# OPG138 – 25 kDa core protein OPG138, Vaccinia virus

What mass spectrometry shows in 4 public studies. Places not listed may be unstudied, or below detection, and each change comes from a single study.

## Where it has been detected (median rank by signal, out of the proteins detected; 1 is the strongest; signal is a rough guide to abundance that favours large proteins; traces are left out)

- HFFF-TERT fibroblasts (Homo sapiens with Vaccinia virus)  rank 51 of 7200 (1 study)

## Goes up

- vaccinia virus 6 h vs 18 h mock [human HFFF-TERT fibroblasts]: 3.7-fold (n=3)
- vaccinia virus 8 h vs 18 h mock [human HFFF-TERT fibroblasts]: 11-fold (n=3)
- vaccinia virus 12 h vs 18 h mock [human HFFF-TERT fibroblasts]: 19-fold (n=3)
- vaccinia virus 18 h vs 18 h mock [human HFFF-TERT fibroblasts]: 22-fold (n=3)
- vaccinia virus vs mock, both with AraC for 6 h [human HFFF-TERT fibroblasts]: 1.6-fold (n=3)
- vaccinia virus infection (18 h) vs mock [human HFFF-TERT fibroblasts, cell-surface glycoprotein enrichment]: 37-fold (n=2)
- MVA infection (2 h) vs mock-infected [human HFFF-TERT telomerase-immortalised foreskin fibroblasts]: 1.8-fold (n=2)
- MVA infection (4 h) vs mock-infected [human HFFF-TERT telomerase-immortalised foreskin fibroblasts]: 6.1-fold (n=2)
- MVA infection (8 h) vs mock-infected [human HFFF-TERT telomerase-immortalised foreskin fibroblasts]: 20-fold (n=2)
- MVA infection (12 h) vs mock-infected [human HFFF-TERT telomerase-immortalised foreskin fibroblasts]: 35-fold (n=2); this study has 2 more such comparisons
- vvDD-IL15 vaccinia virus infection vs mock [human PANC-1 pancreatic carcinoma cells]: 3.3-fold (n=4)
- vvDD-IL2 vaccinia virus infection vs mock [human PANC-1 pancreatic carcinoma cells]: 3.1-fold (n=4)
- MVA infection (4 h) vs mock-infected (4 h) [PMA-differentiated human THP-1 macrophages]: 14-fold (n=2)
- MVA infection (12 h) vs mock-infected (12 h) [PMA-differentiated human THP-1 macrophages]: 130-fold (n=2)
- MVA infection with cytosine arabinoside (12 h) vs mock-infected (12 h) [PMA-differentiated human THP-1 macrophages]: 53-fold (n=2)

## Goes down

- MG132 (from 2 h after infection) vs no MG132, in vaccinia virus infection at 12 h [human HFFF-TERT fibroblasts]: 3.5-fold (n=3)

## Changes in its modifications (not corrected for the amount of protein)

- S104 phosphorylation (Q80HV7): vvDD-IL2 vaccinia virus infection vs mock [human PANC-1 pancreatic carcinoma cells]: 2.2-fold higher (n=4)
- S12 phosphorylation (Q80HV7): vvDD-IL2 vaccinia virus infection vs mock [human PANC-1 pancreatic carcinoma cells]: 5.1-fold higher (n=4)
- S171 phosphorylation (Q80HV7): vvDD-IL2 vaccinia virus infection vs mock [human PANC-1 pancreatic carcinoma cells]: 3.4-fold higher (n=4)
- S172 phosphorylation (Q80HV7): vvDD-IL2 vaccinia virus infection vs mock [human PANC-1 pancreatic carcinoma cells]: 5.8-fold higher (n=4)
- S49 phosphorylation (Q80HV7): vvDD-IL2 vaccinia virus infection vs mock [human PANC-1 pancreatic carcinoma cells]: 2.1-fold higher (n=4)
- S74 phosphorylation (Q80HV7): vvDD-IL2 vaccinia virus infection vs mock [human PANC-1 pancreatic carcinoma cells]: 4.1-fold higher (n=4)
- S76 phosphorylation (Q80HV7): vvDD-IL2 vaccinia virus infection vs mock [human PANC-1 pancreatic carcinoma cells]: 2.4-fold higher (n=4)
- S77 phosphorylation (Q80HV7): vvDD-IL2 vaccinia virus infection vs mock [human PANC-1 pancreatic carcinoma cells]: 15-fold higher (n=4)
- S79 phosphorylation (Q80HV7): vvDD-IL2 vaccinia virus infection vs mock [human PANC-1 pancreatic carcinoma cells]: 12-fold higher (n=4)
- S82 phosphorylation (Q80HV7): vvDD-IL2 vaccinia virus infection vs mock [human PANC-1 pancreatic carcinoma cells]: 31-fold higher (n=4)
- S84 phosphorylation (Q80HV7): vvDD-IL2 vaccinia virus infection vs mock [human PANC-1 pancreatic carcinoma cells]: 7.6-fold higher (n=4)
- S87 phosphorylation (Q80HV7): vvDD-IL2 vaccinia virus infection vs mock [human PANC-1 pancreatic carcinoma cells]: 10-fold higher (n=4)
- T126 phosphorylation (Q80HV7): vvDD-IL2 vaccinia virus infection vs mock [human PANC-1 pancreatic carcinoma cells]: 5.2-fold higher (n=4)
- T19 phosphorylation (Q80HV7): vvDD-IL2 vaccinia virus infection vs mock [human PANC-1 pancreatic carcinoma cells]: 2.3-fold higher (n=4)
- T24 phosphorylation (Q80HV7): vvDD-IL2 vaccinia virus infection vs mock [human PANC-1 pancreatic carcinoma cells]: 4.7-fold higher (n=4)
- T60 phosphorylation (Q80HV7): vvDD-IL2 vaccinia virus infection vs mock [human PANC-1 pancreatic carcinoma cells]: 2.2-fold higher (n=4)
- Y13 phosphorylation (Q80HV7): vvDD-IL2 vaccinia virus infection vs mock [human PANC-1 pancreatic carcinoma cells]: 2.1-fold higher (n=4)